Rattus norvegicus STAM-binding protein (Stambp)

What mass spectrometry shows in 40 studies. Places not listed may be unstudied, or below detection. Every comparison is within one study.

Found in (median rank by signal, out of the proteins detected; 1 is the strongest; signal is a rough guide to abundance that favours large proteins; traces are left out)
- INS-1E cells — no. 2200 of 10000 (1 study)
- NR8383 cells — no. 1300 of 3700 (2 studies, 840 to 1800)
- PC12 cells — no. 1300 of 2900 (2 studies, 1200 to 1400)
- lateral septum — no. 1600 of 3800 (1 study)
- lung — no. 2100 of 6400 (2 studies, 1500 to 2700)
- brain — no. 1700 of 3900 (3 studies, 1200 to 3800)
- liver — no. 1600 of 3400 (3 studies, 840 to 2300)
- spleen — no. 1500 of 2600 (1 study)
- neurointermediate lobe of pituitary — no. 2500 of 7400 (2 studies)
- trigeminal ganglion — no. 2100 of 4800 (1 study)
- kidney — no. 2600 of 7300 (3 studies, 1600 to 4500)
- RCS cells — no. 1800 of 3400 (1 study)
- medial prefrontal cortex — no. 2100 of 4500 (1 study)
- cardiomyocytes — no. 2400 of 5500 (1 study)
- testis — no. 1800 of 2900 (1 study)
- INS-1 cells — no. 2400 of 5000 (1 study)
- prostate — no. 2100 of 3900 (1 study)
- heart — no. 2900 of 6500 (2 studies, 2800 to 3000)
- frontal cortex — no. 2700 of 5800 (2 studies, 2200 to 3200)
- spinal cord — no. 2800 of 5500 (4 studies, 1700 to 4000)
- astrocytes — no. 2400 of 3700 (1 study)
- INS-1 832/13 cells — no. 2200 of 3200 (1 study)
- cultured neuronal cells — no. 3300 of 6300 (1 study)
- glomerulus — no. 3300 of 6200 (1 study)
- medial amygdala — no. 2800 of 4500 (1 study)
- bone marrow mesenchymal stromal cells — no. 3600 of 7300 (1 study)
- nucleus accumbens — no. 3400 of 5900 (2 studies, 1900 to 4800)
- hippocampus — no. 3100 of 4800 (5 studies, 2100 to 3200)
- left ventricle — no. 3300 of 5400 (1 study)
- right atrium — no. 3500 of 5700 (1 study)
- left atrium — no. 3500 of 5600 (1 study)
- right ventricle — no. 3700 of 5300 (1 study)
- kidney tubules — no. 4100 of 5900 (1 study)

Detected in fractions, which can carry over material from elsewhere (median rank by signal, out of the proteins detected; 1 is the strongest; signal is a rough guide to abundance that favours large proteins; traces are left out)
- INS-1E cells, cytoplasm — no. 1400 of 6800 (1 study)
- frontal cortex, synaptosomes — no. 1900 of 6700 (1 study)

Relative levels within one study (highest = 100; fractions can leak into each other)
- fractions of INS-1E cells: cytoplasm 100, whole 51, nucleus 12, membranes 5

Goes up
- 7-day myotubes vs undifferentiated myoblasts [membrane-enriched fraction of rat L6 myoblast cell line differentiated into myotubes]: 1.5x (n=3)

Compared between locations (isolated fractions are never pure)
- membrane fraction vs total lysate [Rattus norvegicus INS-1E cells]: 12x lower (n=3)
- nucleus vs total lysate [Rattus norvegicus INS-1E cells]: 4.5x lower (n=3)